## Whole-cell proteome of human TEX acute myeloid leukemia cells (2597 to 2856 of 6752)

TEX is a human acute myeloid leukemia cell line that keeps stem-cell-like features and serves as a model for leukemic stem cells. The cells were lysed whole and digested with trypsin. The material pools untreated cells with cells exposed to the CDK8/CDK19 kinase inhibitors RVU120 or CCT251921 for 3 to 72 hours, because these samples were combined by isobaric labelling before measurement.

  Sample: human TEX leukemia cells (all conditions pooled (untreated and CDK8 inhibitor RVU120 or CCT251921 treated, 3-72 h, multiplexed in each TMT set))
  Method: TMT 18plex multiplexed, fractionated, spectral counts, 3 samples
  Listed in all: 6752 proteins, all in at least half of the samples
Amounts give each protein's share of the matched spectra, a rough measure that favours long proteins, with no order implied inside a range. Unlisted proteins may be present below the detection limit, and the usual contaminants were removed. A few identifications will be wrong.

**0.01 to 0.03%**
symbol	accession	name
AAK1	Q2M2I8	AP2-associated protein kinase 1
ABCB7	O75027	Iron-sulfur clusters transporter ABCB7, mitochondrial
ACSS2	Q9NR19	Acetyl-coenzyme A synthetase, cytoplasmic
ADD3	Q9UEY8	Gamma-adducin
ADPGK	Q9BRR6	ADP-dependent glucokinase
ALAD	P13716	Delta-aminolevulinic acid dehydratase
AP2S1	P53680	AP-2 complex subunit sigma
APOL2	Q9BQE5	Apolipoprotein L2
ATP5IF1	Q9UII2	ATPase inhibitor, mitochondrial
ATP5ME	P56385	ATP synthase F(0) complex subunit e, mitochondrial
ATP6V0A2	Q9Y487	V-type proton ATPase 116 kDa subunit a 2
ATP6V1D	Q9Y5K8	V-type proton ATPase subunit D
BCKDHA	P12694	2-oxoisovalerate dehydrogenase subunit alpha, mitochondrial
BUD31	P41223	Protein BUD31 homolog
CACTIN	Q8WUQ7	Splicing factor Cactin
CBFA2T2/CBFA2T3/RUNX1T1	O43439	Protein CBFA2T2
CCDC106	Q9BWC9	Coiled-coil domain-containing protein 106
CCDC51	Q96ER9	Mitochondrial potassium channel
CD38	P28907	ADP-ribosyl cyclase/cyclic ADP-ribose hydrolase 1
CHID1	Q9BWS9	Chitinase domain-containing protein 1
CISD2	Q8N5K1	CDGSH iron-sulfur domain-containing protein 2
CIZ1	Q9ULV3	Cip1-interacting zinc finger protein
CLCC1	Q96S66	Chloride channel CLIC-like protein 1
COG1	Q8WTW3	Conserved oligomeric Golgi complex subunit 1
CRTAP	O75718	Cartilage-associated protein
CUTA	O60888	Protein CutA
CYB5R4	Q7L1T6	Cytochrome b5 reductase 4
DDTL/DDT	A6NHG4	D-dopachrome decarboxylase-like protein
DDX28	Q9NUL7	Probable ATP-dependent RNA helicase DDX28
DHRS7	Q9Y394	Dehydrogenase/reductase SDR family member 7
DHX33	Q9H6R0	ATP-dependent RNA helicase DHX33
DIMT1	Q9UNQ2	Dimethyladenosine transferase
DNAJB6/DNAJB7/DNAJB8/…	O75190	DnaJ homolog subfamily B member 6
DNAJC19	Q96DA6	Mitochondrial import inner membrane translocase subunit TIM14
DTX3L	Q8TDB6	E3 ubiquitin-protein ligase DTX3L
EDEM3	Q9BZQ6	ER degradation-enhancing alpha-mannosidase-like protein 3
ELL	P55199	RNA polymerase II elongation factor ELL
ELP6	Q0PNE2	Elongator complex protein 6
ERCC6L	Q2NKX8	DNA excision repair protein ERCC-6-like
EZH2	Q15910	Histone-lysine N-methyltransferase EZH2
FAM162A	Q96A26	Protein FAM162A
FBXO44/FBXO6	Q9H4M3	F-box only protein 44
FKBP2	P26885	Peptidyl-prolyl cis-trans isomerase FKBP2
FNBP4	Q8N3X1	Formin-binding protein 4
GAR1	Q9NY12	H/ACA ribonucleoprotein complex subunit 1
GATAD2B	Q8WXI9	Transcriptional repressor p66-beta
GFUS	Q13630	GDP-L-fucose synthase
GGA1	Q9UJY5	ADP-ribosylation factor-binding protein GGA1
GGA3	Q9NZ52	ADP-ribosylation factor-binding protein GGA3
GIPC1	O14908	PDZ domain-containing protein GIPC1
GMPPA	Q96IJ6	Mannose-1-phosphate guanylyltransferase regulatory subunit alpha
GNL1	P36915	Guanine nucleotide-binding protein-like 1
GNPDA1	P46926	Glucosamine-6-phosphate deaminase 1
GOPC	Q9HD26	Golgi-associated PDZ and coiled-coil motif-containing protein
GRAMD4	Q6IC98	GRAM domain-containing protein 4
HACD3	Q9P035	Very-long-chain (3R)-3-hydroxyacyl-CoA dehydratase 3
HDAC3	O15379	Histone deacetylase 3
HMGN1	P05114	Non-histone chromosomal protein HMG-14
IKZF1/IKZF4/IKZF2	Q13422	DNA-binding protein Ikaros
INTS10	Q9NVR2	Integrator complex subunit 10
INTS11	Q5TA45	Integrator complex subunit 11
INTS6	Q9UL03	Integrator complex subunit 6
INTS9	Q9NV88	Integrator complex subunit 9
KDM4B/KDM4D	O94953	Lysine-specific demethylase 4B
KIF20B	Q96Q89	Kinesin-like protein KIF20B
KIN	O60870	DNA/RNA-binding protein KIN17
LAMP1	P11279	Lysosome-associated membrane glycoprotein 1
LGALS3BP	Q08380	Galectin-3-binding protein
MAN2A1	Q16706	Alpha-mannosidase 2
MAN2C1	Q9NTJ4	Alpha-mannosidase 2C1
MAPRE2	Q15555	Microtubule-associated protein RP/EB family member 2
MECP2	P51608	Methyl-CpG-binding protein 2
MECR	Q9BV79	Enoyl-[acyl-carrier-protein] reductase, mitochondrial
METTL16	Q86W50	RNA N(6)-adenosine-methyltransferase METTL16
MFN1	Q8IWA4	Mitofusin-1
MINPP1	Q9UNW1	Multiple inositol polyphosphate phosphatase 1
MPI	P34949	Mannose-6-phosphate isomerase
MRPL4	Q9BYD3	Large ribosomal subunit protein uL4m
MRPL44	Q9H9J2	Large ribosomal subunit protein mL44
MRPS2	Q9Y399	Small ribosomal subunit protein uS2m
MVP	Q14764	Major vault protein
MYCBP	Q99417	c-Myc-binding protein
MYG1	Q9HB07	MYG1 exonuclease
NARS2	Q96I59	Asparaginyl-tRNA synthetase
NDE1	Q9NXR1	Nuclear distribution protein nudE homolog 1
NDRG3	Q9UGV2	Protein NDRG3
NDUFA13	Q9P0J0	NADH dehydrogenase [ubiquinone] 1 alpha subcomplex subunit 13
NDUFAF1	Q9Y375	Complex I intermediate-associated protein 30, mitochondrial
NLE1	Q9NVX2	Notchless protein homolog 1
NLRX1	Q86UT6	NLR family member X1
NOL9	Q5SY16	Polynucleotide 5'-hydroxyl-kinase NOL9
NRAS	P01111	GTPase NRas
OAT	P04181	Ornithine aminotransferase, mitochondrial
ORC4/KLHL32	O43929	Origin recognition complex subunit 4
PAK1	Q13153	Serine/threonine-protein kinase PAK 1
PCYOX1	Q9UHG3	Prenylcysteine oxidase 1
PGRMC2	O15173	Membrane-associated progesterone receptor component 2
PHKA2	P46019	Phosphorylase b kinase regulatory subunit alpha, liver isoform
PIN1P1/PIN1	O15428	Putative PIN1-like protein
PLA2G4A	P47712	Cytosolic phospholipase A2
PLBD2	Q8NHP8	Putative phospholipase B-like 2
PLEK	P08567	Pleckstrin
POLD3	Q15054	DNA polymerase delta subunit 3
POLR1C	O15160	DNA-directed RNA polymerases I and III subunit RPAC1
POLR2C	P19387	DNA-directed RNA polymerase II subunit RPB3
PPIL4	Q8WUA2	Peptidyl-prolyl cis-trans isomerase-like 4
PRMT7	Q9NVM4	Protein arginine N-methyltransferase 7
PRPSAP2	O60256	Phosphoribosyl pyrophosphate synthase-associated protein 2
PRSS29P/HPN/TPSB2/…	A6NIE9	Putative serine protease 29
PSMB7	Q99436	Proteasome subunit beta type-7
PTBP3	O95758	Polypyrimidine tract-binding protein 3
PYCR1	P32322	Pyrroline-5-carboxylate reductase 1, mitochondrial
RAB21	Q9UL25	Ras-related protein Rab-21
RAB4A	P20338	Ras-related protein Rab-4A
RABGEF1	Q9UJ41	Rab5 GDP/GTP exchange factor
RAD23A	P54725	UV excision repair protein RAD23 homolog A
RASA1	P20936	Ras GTPase-activating protein 1
RASSF2	P50749	Ras association domain-containing protein 2
RBM19	Q9Y4C8	Probable RNA-binding protein 19
RECQL5	O94762	ATP-dependent DNA helicase Q5
RIC8A	Q9NPQ8	Chaperone Ric-8A
RPAP1	Q9BWH6	RNA polymerase II-associated protein 1
RPL22	P35268	Large ribosomal subunit protein eL22
SCAMP1	O15126	Secretory carrier-associated membrane protein 1
SCO2	O43819	Protein SCO2 homolog, mitochondrial
SDF2L1	Q9HCN8	Stromal cell-derived factor 2-like protein 1
SEC61B	P60468	Protein transport protein Sec61 subunit beta
SEPTIN11	Q9NVA2	Septin-11
SETDB1	Q15047	Histone-lysine N-methyltransferase SETDB1
SF3B5	Q9BWJ5	Splicing factor 3B subunit 5
SGPL1	O95470	Sphingosine-1-phosphate lyase 1
SH3GLB2	Q9NR46	Endophilin-B2
SLC27A4	Q6P1M0	Long-chain fatty acid transport protein 4
SLMAP	Q14BN4	Sarcolemmal membrane-associated protein
SMG8	Q8ND04	Nonsense-mediated mRNA decay factor SMG8
SPG7	Q9UQ90	Mitochondrial inner membrane m-AAA protease component paraplegin
SPOUT1	Q5T280	28S rRNA (uridine-N(3))-methyltransferase
STING1	Q86WV6	Stimulator of interferon genes protein
STK11IP	Q8N1F8	Serine/threonine-protein kinase 11-interacting protein
STRIP1/STRIP2	Q5VSL9	Striatin-interacting protein 1
STX8	Q9UNK0	Syntaxin-8
SYNE3	Q6ZMZ3	Nesprin-3
TAB1	Q15750	TGF-beta-activated kinase 1 and MAP3K7-binding protein 1
TCF25	Q9BQ70	Ribosome quality control complex subunit TCF25
TLK2	Q86UE8	Serine/threonine-protein kinase tousled-like 2
TMEM165	Q9HC07	Putative divalent cation/proton antiporter TMEM165
TMEM214	Q6NUQ4	Transmembrane protein 214
TOE1	Q96GM8	Target of EGR1 protein 1
TRAPPC12	Q8WVT3	Trafficking protein particle complex subunit 12
TRAPPC3	O43617	Trafficking protein particle complex subunit 3
TTC27	Q6P3X3	Tetratricopeptide repeat protein 27
TXLNG	Q9NUQ3	Gamma-taxilin
TXNRD2	Q9NNW7	Thioredoxin reductase 2, mitochondrial
UBE2S	Q16763	Ubiquitin-conjugating enzyme E2 S
UBR7	Q8N806	Putative E3 ubiquitin-protein ligase UBR7
XYLT1	Q86Y38	Xylosyltransferase 1
YTHDC2	Q9H6S0	3'-5' RNA helicase YTHDC2
ZNFX1	Q9P2E3	NFX1-type zinc finger-containing protein 1
ZNHIT6	Q9NWK9	Box C/D snoRNA protein 1

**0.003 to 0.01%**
gene	protein_id	description
ABR	Q12979	Active breakpoint cluster region-related protein
ACBD3	Q9H3P7	Golgi resident protein GCP60
ACOT13	Q9NPJ3	Acyl-coenzyme A thioesterase 13
ACP2	P11117	Lysosomal acid phosphatase
ADGRE2	Q9UHX3	Adhesion G protein-coupled receptor E2
ANKRD13A	Q8IZ07	Ankyrin repeat domain-containing protein 13A
APOE	P02649	Apolipoprotein E
ARFGAP2	Q8N6H7	ADP-ribosylation factor GTPase-activating protein 2
ARMH3	Q5T2E6	Armadillo-like helical domain-containing protein 3
ATR	Q13535	Serine/threonine-protein kinase ATR
C2CD5	Q86YS7	C2 domain-containing protein 5
CHTOP	Q9Y3Y2	Chromatin target of PRMT1 protein
CLN5	O75503	Bis(monoacylglycero)phosphate synthase CLN5
COQ8A	Q8NI60	Atypical kinase COQ8A, mitochondrial
CRELD2	Q6UXH1	Protein disulfide isomerase CRELD2
DCAF1	Q9Y4B6	DDB1- and CUL4-associated factor 1
DHPS	P49366	Deoxyhypusine synthase
DHX34	Q14147	Probable ATP-dependent RNA helicase DHX34
DYNC1LI2	O43237	Cytoplasmic dynein 1 light intermediate chain 2
ECSIT	Q9BQ95	Evolutionarily conserved signaling intermediate in Toll pathway, mitochondrial
EMG1	Q92979	Ribosomal RNA small subunit methyltransferase NEP1
ENSA	O43768	Alpha-endosulfine
FAHD2B/FAHD2A	Q6P2I3	Oxaloacetate tautomerase FAHD2B, mitochondrial
FARS2	O95363	Phenylalanine--tRNA ligase, mitochondrial
FHL2	Q14192	Four and a half LIM domains protein 2
GCA	P28676	Grancalcin
GGT3P/GGTLC3/GGT1/…	A6NGU5	Putative glutathione hydrolase 3 proenzyme
GGT5	P36269	Glutathione hydrolase 5 proenzyme
GTF3C2	Q8WUA4	General transcription factor 3C polypeptide 2
HINT1	P49773	Adenosine 5'-monophosphoramidase HINT1
HM13	Q8TCT9	Signal peptide peptidase
IFI30	P13284	Gamma-interferon-inducible lysosomal thiol reductase
IPO8	O15397	Importin-8
IRAG2	Q12912	Inositol 1,4,5-triphosphate receptor associated 2
KIF13B	Q9NQT8	Kinesin-like protein KIF13B
LARP4B	Q92615	La-related protein 4B
LRRC8E/LRRC8C	Q6NSJ5	Volume-regulated anion channel subunit LRRC8E
MADD	Q8WXG6	MAP kinase-activating death domain protein
MBLAC2	Q68D91	Acyl-coenzyme A thioesterase MBLAC2
MCAT	Q8IVS2	Malonyl-CoA-acyl carrier protein transacylase, mitochondrial
MCU	Q8NE86	Calcium uniporter protein, mitochondrial
MGMT	P16455	Methylated-DNA--protein-cysteine methyltransferase
MRPL22	Q9NWU5	Large ribosomal subunit protein uL22m
MRPL46	Q9H2W6	Large ribosomal subunit protein mL46
MRPS11	P82912	Small ribosomal subunit protein uS11m
MRPS25	P82663	Small ribosomal subunit protein mS25
NDUFA6	P56556	NADH dehydrogenase [ubiquinone] 1 alpha subcomplex subunit 6
NDUFB5	O43674	NADH dehydrogenase [ubiquinone] 1 beta subcomplex subunit 5, mitochondrial
NOB1	Q9ULX3	RNA-binding protein NOB1
NT5C	Q8TCD5	5'(3')-deoxyribonucleotidase, cytosolic type
NT5DC2	Q9H857	5'-nucleotidase domain-containing protein 2
ORC5	O43913	Origin recognition complex subunit 5
OTULIN	Q96BN8	Ubiquitin thioesterase otulin
PANK4	Q9NVE7	4'-phosphopantetheine phosphatase
PDXP	Q96GD0	Chronophin
PEX11B	O96011	Peroxisomal membrane protein 11B
PFKFB3	Q16875	6-phosphofructo-2-kinase/fructose-2,6-bisphosphatase 3
PGRMC1	O00264	Membrane-associated progesterone receptor component 1
PIK3C2B	O00750	Phosphatidylinositol 4-phosphate 3-kinase C2 domain-containing subunit beta
PNO1	Q9NRX1	RNA-binding protein PNO1
PPAN	Q9NQ55	Suppressor of SWI4 1 homolog
PPM1B	O75688	Protein phosphatase 1B
PRORP	O15091	Mitochondrial ribonuclease P catalytic subunit
PRPF38A	Q8NAV1	Pre-mRNA-splicing factor 38A
PSTPIP1	O43586	Proline-serine-threonine phosphatase-interacting protein 1
PTPN12	Q05209	Tyrosine-protein phosphatase non-receptor type 12
PUM1	Q14671	Pumilio homolog 1
PYCR2	Q96C36	Pyrroline-5-carboxylate reductase 2
QKI	Q96PU8	KH domain-containing RNA-binding protein QKI
RAPGEF6	Q8TEU7	Rap guanine nucleotide exchange factor 6
RNF214	Q8ND24	RING finger protein 214
RPL36A	P83881	Large ribosomal subunit protein eL42
RTN4	Q9NQC3	Reticulon-4
SAP30BP	Q9UHR5	SAP30-binding protein
SCAMP3	O14828	Secretory carrier-associated membrane protein 3
SCLY	Q96I15	Selenocysteine lyase
SDAD1	Q9NVU7	Protein SDA1 homolog
SDSL	Q96GA7	Serine dehydratase-like
SEC11A	P67812	Signal peptidase complex catalytic subunit SEC11A
SEPHS1	P49903	Selenide, water dikinase 1
SETD2	Q9BYW2	Histone-lysine N-methyltransferase SETD2
SLC25A10	Q9UBX3	Mitochondrial dicarboxylate carrier
SPECC1L	Q69YQ0	Cytospin-A
STAMBP	O95630	STAM-binding protein
TBXAS1	P24557	Thromboxane-A synthase
TFG	Q92734	Protein TFG
TOM1	O60784	Target of Myb1 membrane trafficking protein
TRA2A	Q13595	Transformer-2 protein homolog alpha
TRAPPC9	Q96Q05	Trafficking protein particle complex subunit 9
TRPV2	Q9Y5S1	Transient receptor potential cation channel subfamily V member 2
TST	Q16762	Thiosulfate sulfurtransferase
TTF2	Q9UNY4	Transcription termination factor 2
UFD1	Q92890	Ubiquitin recognition factor in ER-associated degradation protein 1
USP4	Q13107	Ubiquitin carboxyl-terminal hydrolase 4
VPS45	Q9NRW7	Vacuolar protein sorting-associated protein 45
XPC	Q01831	DNA repair protein complementing XP-C cells
XPO6	Q96QU8	Exportin-6
XXYLT1	Q8NBI6	Xyloside xylosyltransferase 1
YARS2	Q9Y2Z4	Tyrosine--tRNA ligase, mitochondrial
ZC3H14	Q6PJT7	Zinc finger CCCH domain-containing protein 14
ZMYM4	Q5VZL5	Zinc finger MYM-type protein 4